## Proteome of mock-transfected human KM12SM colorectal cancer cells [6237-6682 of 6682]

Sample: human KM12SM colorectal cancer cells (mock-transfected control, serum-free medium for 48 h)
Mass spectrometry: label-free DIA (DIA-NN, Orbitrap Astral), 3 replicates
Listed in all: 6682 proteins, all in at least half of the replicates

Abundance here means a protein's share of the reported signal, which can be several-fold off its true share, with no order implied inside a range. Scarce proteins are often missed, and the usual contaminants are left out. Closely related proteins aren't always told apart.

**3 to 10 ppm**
ABHD5
ABTB2
ADAT3
AFMID
AGGF1
AGO3
ALG13
ALG6
ANGEL2
APC
APOD
ARHGAP29
ARHGEF3
ARMC5
ATG4C
ATOX1
ATP13A2
ATRN
AZI2
BACH1
BCL2L2
BRD9
BRF1
BRPF3
BTBD9
BTN3A3
C1orf174
C2orf72
C8orf76
CACUL1
CAMKK1
CAPN15
CASP8AP2
CCDC14
CCM2
CCN1
CCNC
CCPG1
CD320
CDC25B
CDCA3
CDCA7
CENPP
CES2
CHPF2
CIAO3
CLEC3B
CMPK2
COBLL1
COL14A1
COQ8B
CREB3L1
CSTF2
CTNNA2
CUL7
CWF19L2
CYFIP2
DAB2
DAP
DCAF5
DCBLD1
DENND4B
DEPDC1B
DGCR8
DHX32
DHX34
DNAAF2
DNAJC14
DNAJC6
DOT1L
DSG3
DUS4L
DUSP11
EME1
EPHA4
EPHB3
ETNK1
EVI5
FADS1
FADS3
FAM117B
FAM8A1
FANCA
FANCG
FBXL4
FBXO42
FBXO9
FBXW11
FNIP1
FNTB
FOXO1
FUT1
GALNT11
GAS2L3
GATC
GEMIN8
GEN1
GFOD2
GLRX5
GON4L
GORAB
GPBP1L1
GPRIN1
GSPT2
HDAC8
HNMT
ICOSLG
IFIT2
INSIG2
IRF9
ITGA1
ITGB1BP1
KANSL1
KAT14
KAT7
KCMF1
KCTD18
KDELR3
KDM4B
KIF18A
KLHL11
KMT2D
L1CAM
LPIN3
LRR1
LRRC14
LZTR1
LZTS2
MAP2K5
MAP3K5
MAP3K7
MAPT
MARCHF6
MBD4
MED13L
MFSD9
MICALL2
MICB
MMP14
MNT
MNX1
MOCOS
MOCS2
MRFAP1
MRPS33
MT-ND5
MTMR3
MTSS2
MUS81
MYCBP
MYO5A
NABP1
NAPB
NAT9
NDUFAF5
NECTIN1
NFKBIE
NFU1
NPAT
NSMF
NUBP1
NUFIP1
OAF
OTUD3
OTUD5
P4HTM
PAGR1
PASK
PDCD7
PDE4D
PEDS1
PEX10
PEX13
PGS1
PHYKPL
PI4KB
PIGH
PIK3R2
PLEKHG3
PLEKHJ1
PLEKHO2
PLXNB1
POC5
POLK
PPP1R18
PSMC3IP
PSMG3
PYROXD1
R3HCC1L
R3HDM1
RAD54L2
RALGAPA1
RBSN
RERE
RFXAP
RGS3
RNF149
RNF216
ROBO1
RUNX1
RXYLT1
SAC3D1
SAPCD2
SCAI
SCNM1
SERPINB8
SGK3
SIK2
SIRT3
SIRT6
SIVA1
SKA2
SLC1A1
SLC25A14
SLC25A28
SLC25A36
SLC26A6
SLC38A10
SLC38A9
SLC5A3
SMPD2
SNAPC4
SNX29
SNX33
SPATA13
SSH1
STAT5A
STEAP1
STEAP2
STXBP4
SUCO
SUPT20H
TAB2
TANK
TBC1D12
TBC1D8
TBCEL
TCF3
TCP11L2
TDRD3
TEAD1
TEC
TEP1
TFPT
TGFBR1
TGFBR3
TIMM13
TIMP2
TLE5
TLR3
TMC7
TMEM231
TMEM9
TOX4
TRAF3IP1
TRAF6
TRIM29
TRIM36
TRIM7
TRMT2B
TTC12
TTC3
TTPAL
TUBGCP6
UBQLN1
UBR3
UBXN4
USP33
UVSSA
VEZT
VMA21
WDR24
WDR53
WRAP53
YDJC
ZBED5
ZC2HC1A
ZFP1
ZFYVE27
ZNF451
ZNF644
ZNF770
ZNF8
ZNF800
ZRSR2

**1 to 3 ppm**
ABL1
ACE
AFF1
AKT1
ALG14
ALKBH1
ALKBH3
AMIGO2
AMMECR1L
AMOTL2
ANKH
AP5B1
ARB2A
ARHGEF38
ASB1
ASB9
ASRGL1
ATG13
ATG4A
B4GAT1
BTBD10
C18orf21
C3orf38
C6orf132
CASZ1
CD81
CEP192
CEP78
CEP95
CHD9
CHPF
COX6A1
CYB561
CYLD
DGKQ
DYNC2LI1
EPC2
EPS8L1
ETFRF1
FAAP100
FAM135A
FAR2
FCHSD2
FEM1B
FGFR1OP2
FMN1
FOXO3
FZD7
GANC
GNB5
GNPTAB
GOSR2
GSE1
HOMER3
HPS5
HS6ST2
HSH2D
HSPBAP1
HYCC1
ICE2
IFT122
INPP4A
ITFG2
JAK2
JUNB
KANSL2
KLHDC2
KMT2B
KRIT1
LAGE3
LAMB2
LCMT2
LGALS1
MAOB
MAP3K6
MBIP
MBNL2
MCRIP1
MCUR1
MDP1
METTL21A
METTL26
MIER3
MMACHC
MSANTD7
MSL2
MTCL2
NAGPA
NCAM1
NCOA3
NFATC3
OASL
OIP5
PAM
PDP2
PHF19
PITPNM1
PODXL2
PPP1R14B
PRELID3B
PSEN2
RAB30
RAD9A
RCOR2
RELB
RGS14
RGS19
RILP
RMDN2
RNASEH1
RNF128
RNF41
RYBP
SAMD4A
SDCBP2
SENP5
SFMBT1
SFR1
SHQ1
SLC39A11
SNAP47
SNAPC3
SPIRE2
STYX
TAF1C
TAF9B
TARS3
TATDN2
TBC1D20
TMEM242
TMEM50A
TNK2
TOPORS
TRABD2A
TRAIP
TRIB1
TRPM4
TTC7A
TUBB4A
TUBB6
TYK2
UBAP1
UBE2Q2
UBQLN4
USP42
VRK2
WDFY3
WDR19
XPA
XYLT2
YJU2B
ZDHHC9
ZNF131
ZNF384
ZNF592
ZNF670
ZNF689
ZZZ3

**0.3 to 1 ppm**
KLHL22
MYBL2
NT5C3B